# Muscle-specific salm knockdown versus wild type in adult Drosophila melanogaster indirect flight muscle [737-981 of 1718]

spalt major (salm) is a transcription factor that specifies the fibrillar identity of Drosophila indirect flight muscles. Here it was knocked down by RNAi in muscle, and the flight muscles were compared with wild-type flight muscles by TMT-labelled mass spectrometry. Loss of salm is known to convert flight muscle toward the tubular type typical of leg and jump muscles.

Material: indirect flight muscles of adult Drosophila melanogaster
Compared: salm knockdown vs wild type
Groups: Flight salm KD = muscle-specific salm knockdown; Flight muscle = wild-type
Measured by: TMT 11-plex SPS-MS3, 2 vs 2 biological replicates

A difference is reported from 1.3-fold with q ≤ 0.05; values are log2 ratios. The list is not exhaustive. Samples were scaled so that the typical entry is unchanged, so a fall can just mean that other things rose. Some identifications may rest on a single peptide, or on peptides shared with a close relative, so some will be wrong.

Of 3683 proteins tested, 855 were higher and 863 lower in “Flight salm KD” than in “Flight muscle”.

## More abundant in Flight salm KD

| gene | protein name | log2 ratio | same direction in |
| --- | --- | --- | --- |
| Rad23 | UV excision repair protein RAD23 | +1.3 | 2/2 |
| Mnr | GH09530p | +1.3 | 2/2 |
| Q29QN8 | IP09275p | +1.3 | 2/2 |
| CG6891 | LP08941p | +1.3 | 2/2 |
| CalpB | Calpain-B, isoform B | +1.3 | 2/2 |
| BBS1-RA | MIP30414p | +1.2 | 2/2 |
| Hrb27C | Heterogeneous nuclear ribonucleoprotein at 27C, isoform D | +1.2 | 2/2 |
| Cg17746 | protein-serine/threonine phosphatase | +1.2 | 2/2 |
| Cdc37 | Hsp90 co-chaperone Cdc37 | +1.2 | 2/2 |
| Dmel\CG15211 | RE01453p | +1.2 | 2/2 |
| vig2 | Vig2, isoform B | +1.2 | 2/2 |
| Piezo | ORF1 | +1.2 | 2/2 |
| fdl-RB | FI19378p1 | +1.2 | 2/2 |
| Pur-alpha | LD15002p | +1.2 | 2/2 |
| NimB4 | GH23407p | +1.2 | 2/2 |
| K7WKV0 | Tubulin alpha chain | +1.2 | 2/2 |
| Sp7 | Serine protease 7 | +1.2 | 2/2 |
| Obp44a | Odorant-binding protein 44a, isoform A | +1.2 | 2/2 |
| Stat92E | Signal transducer and activator of transcription | +1.2 | 2/2 |
| sktl | Phosphatidylinositol 4-phosphate 5-kinase type-1 sktl | +1.2 | 2/2 |
| BcDNA:RH19933 | Uncharacterized protein, isoform M | +1.2 | 2/2 |
| Dmel\CG17919 | GH14494p | +1.2 | 2/2 |
| CG15654 | Uncharacterized protein, isoform D | +1.2 | 2/2 |
| sls | Sallimus, isoform P | +1.2 | 2/2 |
| E5KZ94 | AGO2 | +1.2 | 2/2 |
| Dmel\CG3513 | IP03784p | +1.2 | 2/2 |
| Strip | AT20596p | +1.2 | 2/2 |
| Ago2 | Argonaute-2 | +1.2 | 2/2 |
| Hexo1 | Beta-hexosaminidase | +1.2 | 2/2 |
| Golgin245 | SD05887p | +1.2 | 2/2 |
| CtsK2 | GH01592p | +1.2 | 2/2 |
| P5cr | Pyrroline-5-carboxylate reductase | +1.2 | 2/2 |
| Dmel\CG2852 | Peptidyl-prolyl cis-trans isomerase | +1.2 | 2/2 |
| lig | Lingerer, isoform L | +1.2 | 2/2 |
| Dmel\CG15203 | Uncharacterized protein, isoform A | +1.2 | 2/2 |
| Ubqn | Ubiquilin-like protein | +1.2 | 2/2 |
| Pkcdelta | Non-specific serine/threonine protein kinase | +1.2 | 2/2 |
| Ak1 | Adenylate kinase 1 | +1.2 | 2/2 |
| Dyb | Dystrobrevin | +1.2 | 2/2 |
| Dmel\CG2201 | RE24176p | +1.2 | 2/2 |
| Rtnl1 | Reticulon-like protein | +1.2 | 2/2 |
| EG:BACR7A4.14 | EG:BACR7A4.14 protein | +1.2 | 2/2 |
| sm | RE74969p | +1.2 | 2/2 |
| A0A1B2AKN7 | GEO07788p1 | +1.2 | 2/2 |
| Q4QPV1 | IP04606p | +1.2 | 2/2 |
| Tbh | Tyramine beta hydroxylase, isoform C | +1.2 | 2/2 |
| Dmel\CG11964 | LD41978p | +1.2 | 2/2 |
| LManI | Alpha-mannosidase | +1.2 | 2/2 |
| PSMG1 | Proteasome assembly chaperone 1 | +1.2 | 2/2 |
| Apoltp | Apolipoprotein lipid transfer particle | +1.2 | 2/2 |
| Ubc10 | Ubiquitin-conjugating enzyme E2-18 kDa | +1.2 | 2/2 |
| Rbpn-5 | LD23155p | +1.2 | 2/2 |
| Q1RL16 | IP16423p | +1.2 | 2/2 |
| Dmel\CG12883 | IP04131p | +1.2 | 2/2 |
| CG9330 | ATP-binding cassette sub-family F member 3 | +1.2 | 2/2 |
| CT16527 | GH04232p | +1.2 | 2/2 |
| tok | Protein tolkin | +1.2 | 2/2 |
| Vps39 | Vacuolar protein sorting-associated protein 39 homolog | +1.2 | 2/2 |
| Sod3 | Superoxide dismutase | +1.2 | 2/2 |
| 38C.55 | Lysosomal Pro-X carboxypeptidase | +1.1 | 2/2 |
| CAP | CAP, isoform Q | +1.1 | 2/2 |
| Dmel\CG6656 | GH19849p | +1.1 | 2/2 |
| Clic | Chloride intracellular channel Clic | +1.1 | 2/2 |
| Vap33 | VAMP-associated protein 33kDa, isoform A | +1.1 | 2/2 |
| Rpn13 | Regulatory particle non-ATPase 13, isoform G | +1.1 | 2/2 |
| parvin | GH23568p | +1.1 | 2/2 |
| CG8065 | AT06169p | +1.1 | 2/2 |
| Syt1 | Synaptotagmin 1, isoform H | +1.1 | 2/2 |
| CG14523 | SD06570p | +1.1 | 2/2 |
| cathD | CathD, isoform A | +1.1 | 2/2 |
| Dmel\CG10680 | RH02620p | +1.1 | 2/2 |
| EndoGI | Endonuclease G inhibitor, isoform A | +1.1 | 2/2 |
| CT27394 | GEO08256p1 | +1.1 | 2/2 |
| Dlic | Dynein light intermediate chain, isoform A | +1.1 | 2/2 |
| Nacalpha | Nascent polypeptide associated complex protein alpha subunit, isoform D | +1.1 | 2/2 |
| Lsp2 | Larval serum protein 2, isoform B | +1.1 | 2/2 |
| EG:118B3.2 | Split discs, isoform A | +1.1 | 2/2 |
| SkpB | GEO01805p1 | +1.1 | 2/2 |
| Dmel\CG11835 | Transcription factor BTF3 | +1.1 | 2/2 |
| Tdrd3 | Survival of motor neuron-related-splicing factor 30 | +1.1 | 2/2 |
| Fur2 | Furin 2, isoform I | +1.1 | 2/2 |
| Est-6 | Carboxylic ester hydrolase | +1.1 | 2/2 |
| FAMeT | Farnesoic acid O-methyl transferase domain-containing protein | +1.1 | 2/2 |
| 26-29-p | 26-29kD-proteinase | +1.1 | 2/2 |
| Dmel\CG4962 | GEO07736p1 | +1.1 | 2/2 |
| GXIVsPLA2 | GXIVsPLA2, isoform A | +1.1 | 2/2 |
| svr | Carboxypeptidase D | +1.1 | 2/2 |
| P58IPK | LD25575p | +1.1 | 2/2 |
| tau | Microtubule-associated protein | +1.1 | 2/2 |
| EG:25E8.1 | EG:25E8.1 protein | +1.1 | 2/2 |
| Dmel\CG5080 | LD34147p | +1.1 | 2/2 |
| CG6885 | RE09713p | +1.1 | 2/2 |
| QC | Glutaminyl-peptide cyclotransferase | +1.1 | 2/2 |
| Past1 | AT21416p | +1.1 | 2/2 |
| Git | ARF GTPase-activating protein Git | +1.1 | 2/2 |
| Upf3 | FI21285p1 | +1.1 | 2/2 |
| Osbp | Oxysterol-binding protein | +1.1 | 2/2 |
| enc | Encore, isoform F | +1.1 | 2/2 |
| Dmel\CG7326 | RE39008p | +1.1 | 2/2 |
| EG:BACR42I17.2 | AT15262p | +1.1 | 2/2 |
| Dmel\CG12321 | Proteasome assembly chaperone 2 | +1.1 | 2/2 |
| pol | Pol protein | +1.1 | 2/2 |
| Dmel\CG14977 | Late endosomal/lysosomal adaptor and MAPK and MTOR activator 4 | +1.1 | 2/2 |
| BcDNA:GH23906 | Uncharacterized protein, isoform T | +1.1 | 2/2 |
| Dmel\CG5381 | Uncharacterized protein, isoform A | +1.1 | 2/2 |
| Dmel\CG5758 | FI05614p | +1.1 | 2/2 |
| CG10616-RA | FI03659p | +1.1 | 2/2 |
| baf | Barrier to autointegration factor, isoform B | +1.1 | 2/2 |
| Clc | Clathrin light chain | +1.1 | 2/2 |
| GM130 | Golgi matrix protein 130 kD | +1.1 | 2/2 |
| CaMKII | Calcium/calmodulin-dependent protein kinase II, isoform E | +1.1 | 2/2 |
| Txl | AT08565p | +1.1 | 2/2 |
| Tsp42Ea | Tetraspanin | +1.1 | 2/2 |
| mh | Maternal haploid | +1.1 | 2/2 |
| l(2)gd1 | Lethal (2) giant discs 1, isoform B | +1.1 | 2/2 |
| EG:17E2.1 | LD17911p | +1.1 | 2/2 |
| CG7860 | CG7860-PA | +1.1 | 2/2 |
| RasGAP1 | Ras GTPase activating protein 1, isoform C | +1.1 | 2/2 |
| Srp54 | Splicing factor SRp54 | +1.1 | 2/2 |
| Btk29A | Tyrosine-protein kinase | +1.1 | 2/2 |
| Dmel\CG8578 | LD07988p | +1.1 | 2/2 |
| Dmel\CG5886 | GH01188p | +1.1 | 2/2 |

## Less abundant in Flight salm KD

| gene name | name | log2 ratio | same direction in |
| --- | --- | --- | --- |
| CG12551 | Serpin domain-containing protein | -1.3 | 2/2 |
| E3 | Dihydrolipoyl dehydrogenase | -1.3 | 2/2 |
| Dmel\CG5903 | MICOS complex subunit | -1.3 | 2/2 |
| Naprt | Uncharacterized protein, isoform H | -1.3 | 2/2 |
| Dlst | Dihydrolipoyllysine-residue succinyltransferase component of 2-oxoglutarate dehydrogenase complex, mitochondrial | -1.3 | 2/2 |
| ND-ACP | Acyl carrier protein | -1.3 | 2/2 |
| Dmel\CG8128 | FI03680p | -1.3 | 2/2 |
| Dmel\CG44194 | Uncharacterized protein, isoform A | -1.3 | 2/2 |
| Q8SX90 | HL05735p | -1.3 | 2/2 |
| ND-49 | Complex I-49kD | -1.3 | 2/2 |
| ORF | ORF | -1.3 | 2/2 |
| Cyt-c-p | Cytochrome c proximal, isoform B | -1.3 | 2/2 |
| CG16787 | RE30975p | -1.3 | 2/2 |
| tnc | Tenectin isoform 1 | -1.3 | 2/2 |
| Ivd | Isovaleryl-CoA dehydrogenase, mitochondrial | -1.3 | 2/2 |
| Cpr67B | Cuticular protein 67B | -1.3 | 2/2 |
| Jon99Fii | Jonah 99Fii | -1.3 | 2/2 |
| COX6B | Cytochrome c oxidase subunit | -1.3 | 2/2 |
| Pak | Serine/threonine-protein kinase Pak | -1.3 | 2/2 |
| NHP2 | H/ACA snoRNP protein NHP2 | -1.3 | 2/2 |
| CYC4 | RING-type E3 ubiquitin transferase | -1.3 | 2/2 |
| BCL7-like | BCL7-like | -1.3 | 2/2 |
| His4r | Histone H4 | -1.3 | 2/2 |
| ND-23 | NADH dehydrogenase (ubiquinone) 23 kDa subunit | -1.3 | 2/2 |
| l(2)37Cc | Lethal (2) 37Cc, isoform D | -1.3 | 2/2 |
| Mitofilin | MICOS complex subunit MIC60 | -1.3 | 2/2 |
| Eno | Enolase, isoform F | -1.3 | 2/2 |
| MtnA | Metallothionein A, isoform B | -1.3 | 2/2 |
| Toll-6 | LD08841p | -1.3 | 2/2 |
| Cpr50Cb | Cuticular protein 50Cb | -1.3 | 2/2 |
| ATPsynbetaL | ATP synthase subunit beta | -1.3 | 2/2 |
| Dmel\CG9837 | Uncharacterized protein, isoform D | -1.3 | 2/2 |
| Dmel\CG7409 | CG7409 | -1.3 | 2/2 |
| bor | Cytoplasmic protein 89BC | -1.3 | 2/2 |
| Hmgs | 3-hydroxy-3-methylglutaryl coenzyme A synthase | -1.3 | 2/2 |
| Est-Q | Carboxylic ester hydrolase | -1.3 | 2/2 |
| Dmel\CG43346 | LD39232p2 | -1.3 | 2/2 |
| Dmel\CG17327 | peptidyl-tRNA hydrolase | -1.3 | 2/2 |
| Exo84 | Exocyst complex component 8 | -1.3 | 2/2 |
| prominin-like | Prominin-like, isoform F | -1.3 | 2/2 |
| UQCR-14 | Cytochrome b-c1 complex subunit 7 | -1.2 | 2/2 |
| sinu | Sinuous | -1.2 | 2/2 |
| Inx2 | Innexin | -1.2 | 2/2 |
| Cpr62Bb | Cuticular protein 62Bb, isoform A | -1.2 | 2/2 |
| mey | Morpheyus, isoform A | -1.2 | 2/2 |
| Dmel\CG13065 | GEO08383p1 | -1.2 | 2/2 |
| Dmel\CG34228 | HDC05827 | -1.2 | 2/2 |
| CG9865(uORF1) | GH02741p1 | -1.2 | 2/2 |
| Dmel\CG14445 | MIP03678p | -1.2 | 2/2 |
| Dmel\CG9393 | Metaxin | -1.2 | 2/2 |
| RpII15-RA | SD23432p | -1.2 | 2/2 |
| aspr | Asperous, isoform A | -1.2 | 2/2 |
| Dme_CG7627 | FI20146p1 | -1.2 | 2/2 |
| Tim9b-RC | Mitochondrial import inner membrane translocase subunit | -1.2 | 2/2 |
| Phb2 | Prohibitin 2, isoform E | -1.2 | 2/2 |
| CG3192-RB | RE31024p | -1.2 | 2/2 |
| NdufAF3 | NADH dehydrogenase [ubiquinone] 1 alpha subcomplex assembly factor 3 | -1.2 | 2/2 |
| Dhc93AB | Dynein heavy chain at 93AB, isoform B | -1.2 | 2/2 |
| Dmel\CG11658 | LD30288p | -1.2 | 2/2 |
| Cpr49Ah | Cuticular protein 49Ah | -1.2 | 2/2 |
| anon-WO0153538.36 | GM14349p | -1.2 | 2/2 |
| pippin | RH09188p | -1.2 | 2/2 |
| Dmel\CG30373 | GEO08456p1 | -1.2 | 2/2 |
| NM_140022.1 | Ubiquitin-protein ligase E3B | -1.2 | 2/2 |
| f-cup | Flyers-cup, isoform A | -1.2 | 2/2 |
| ttm50 | Mitochondrial import inner membrane translocase subunit TIM50 | -1.2 | 2/2 |
| CtsF | Cathepsin F, isoform C | -1.2 | 2/2 |
| Ugt37A3 | UDP-glycosyltransferase family 37 member A3 | -1.2 | 2/2 |
| Lgr3 | RE38148p | -1.2 | 2/2 |
| Dmel\CG34150 | Complex III assembly factor LYRM7 | -1.2 | 2/2 |
| Dmel\CG9839 | LD40589p | -1.2 | 2/2 |
| myo | LD29161p | -1.2 | 2/2 |
| mEFTu1 | Elongation factor Tu | -1.2 | 2/2 |
| ScsbetaA | Succinate--CoA ligase | -1.2 | 2/2 |
| Dmel\CG5611 | IP11341p | -1.2 | 2/2 |
| PRL-1 | PRL-1 phosphatase | -1.2 | 2/2 |
| Cyp9f3 | Cytochrome P450 9f3 | -1.2 | 2/2 |
| Egm | Complex I assembly factor Egm, mitochondrial | -1.2 | 2/2 |
| sicily | NADH dehydrogenase (ubiquinone) complex I, assembly factor 6 homolog | -1.2 | 2/2 |
| CG7639 | LD18146p | -1.2 | 2/2 |
| Su(P) | Su(P) protein | -1.2 | 2/2 |
| Dmel\CG11771 | LD37516p | -1.2 | 2/2 |
| Mvl-RB | MIP14840p | -1.2 | 2/2 |
| Dmel\CG14231 | Probable tRNA N6-adenosine threonylcarbamoyltransferase, mitochondrial | -1.2 | 2/2 |
| Plip-RB | Phosphatidylglycerophosphatase and protein-tyrosine phosphatase 1 | -1.2 | 2/2 |
| Rox8 | Polyadenylate-binding protein | -1.2 | 2/2 |
| Tim23 | SD19278p | -1.2 | 2/2 |
| Dmel\CG9775 | RE74585p | -1.2 | 2/2 |
| CG18003-RC | (S)-2-hydroxy-acid oxidase | -1.2 | 2/2 |
| l(2)37Bb | FAD-dependent oxidoreductase domain-containing protein 1 homolog | -1.2 | 2/2 |
| Dmel\CG8067 | Arginine-hydroxylase NDUFAF5, mitochondrial | -1.2 | 2/2 |
| CG15912 | IP08228p | -1.2 | 2/2 |
| Rip11 | Rab11 interacting protein, isoform C | -1.2 | 2/2 |
| ATPsynD | ATP synthase subunit d, mitochondrial | -1.2 | 2/2 |
| CG8768 | CG8768 protein | -1.2 | 2/2 |
| CG13081-RA | MIP30260p | -1.1 | 2/2 |
| D.M.UKP | GEO07841p1 | -1.1 | 2/2 |
| mRpS6 | Mitochondrial ribosomal protein S6, isoform B | -1.1 | 2/2 |
| Cyp9f2 | Cyp9f2 | -1.1 | 2/2 |
| POLDIP2 | GH11824p | -1.1 | 2/2 |
| COX5A | Cytochrome c oxidase subunit 5A, isoform C | -1.1 | 2/2 |
| Patr-1 | BcDNA.LD27979 | -1.1 | 2/2 |
| CG3364 | GH17623p | -1.1 | 2/2 |
| NdufV3 | NADH:ubiquinone oxidoreductase subunit V3 | -1.1 | 2/2 |
| Dmel\CG12746 | RE23632p | -1.1 | 2/2 |
| 150697_at | Uncharacterized protein, isoform A | -1.1 | 2/2 |
| TrpRS-m | Tryptophan--tRNA ligase, mitochondrial | -1.1 | 2/2 |
| Cpr72Ea | Cuticular protein 72Ea | -1.1 | 2/2 |
| ScsbetaG | Succinate--CoA ligase | -1.1 | 2/2 |
| Dmel\CG5567 | FI11325p | -1.1 | 2/2 |
| Dmel\CG1695 | Small G protein signaling modulator 2 | -1.1 | 2/2 |
| Targ2 | GH17661p | -1.1 | 2/2 |
| KKIALRE | Cyclin-dependent kinase-like 2 | -1.1 | 2/2 |
| Tom70 | FI03495p | -1.1 | 2/2 |
| D2hgdh | D-2-hydroxyglutarate dehydrogenase, mitochondrial | -1.1 | 2/2 |
| HDC09603 | HDC09603 | -1.1 | 2/2 |
| Dmel\CG6329 | Protein quiver | -1.1 | 2/2 |
| emp | Scavenger receptor class B member 1 | -1.1 | 2/2 |
| asrij | Asrij, isoform B | -1.1 | 2/2 |
| Dmel\CG4538 | Caseinolytic protease chaperone subunit, isoform C | -1.1 | 2/2 |
| alpha-Est10 | Carboxylic ester hydrolase | -1.1 | 2/2 |
| ufd2 |  | -1.1 | 2/2 |
| Gdh | Glutamate dehydrogenase | -1.1 | 2/2 |